# Proteasome subunit alpha type-7 (pas-4), Caenorhabditis elegans

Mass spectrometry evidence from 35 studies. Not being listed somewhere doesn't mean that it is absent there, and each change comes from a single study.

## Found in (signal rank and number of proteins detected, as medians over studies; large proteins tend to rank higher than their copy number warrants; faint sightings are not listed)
  whole worm: no. 150 of 1400 (1 study)
  embryo: no. 190 of 1900 (1 study)
  whole body: no. 330 of 4900 (10 studies, middle half 290 to 380)
  dauer larva: no. 300 of 3100 (1 study)
  whole animal: no. 360 of 4300 (5 studies, 170 to 500)
  young adult: no. 390 of 4900 (3 studies, 240 to 660)
  gonad: no. 310 of 2500 (1 study)
  whole organism: no. 450 of 4100 (6 studies, 320 to 1300)
  larva: no. 400 of 3300 (1 study)
  gravid adult: no. 420 of 3400 (1 study)
  adult worm: no. 330 of 2100 (1 study)
  L4 larva: no. 500 of 3800 (2 studies, 460 to 540)
  germline: no. 280 of 720 (1 study)
  intestine: no. 570 of 2100 (1 study)

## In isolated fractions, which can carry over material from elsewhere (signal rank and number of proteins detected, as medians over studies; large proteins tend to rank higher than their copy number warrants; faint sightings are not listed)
  whole animal, insoluble fraction: no. 240 of 3900 (1 study)
  whole-animal lysate, soluble fraction: no. 340 of 4000 (1 study)
  whole-animal lysate, insoluble fraction: no. 310 of 2700 (1 study)
  L4 larva, mitochondria: no. 630 of 5900 (1 study)
  whole animal, polysomes: no. 520 of 2900 (1 study)

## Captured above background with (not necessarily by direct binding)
  anti-PID-1 immunoprecipitations from nongravid adult Caenorhabditis elegans extracts; PID-1 immunoprecipitation from wild type vs from pid-1 mutant: 2.1× (n=4)

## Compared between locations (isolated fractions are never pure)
  Caenorhabditis elegans; gonad vs intestine, single-worm tissue: 1.7× higher (n=6)
  Caenorhabditis elegans; gonad vs intestine, tissue pooled from five worms: 1.5× higher (n=4)
  Caenorhabditis elegans; gonad vs intestine: 2× higher (n=3)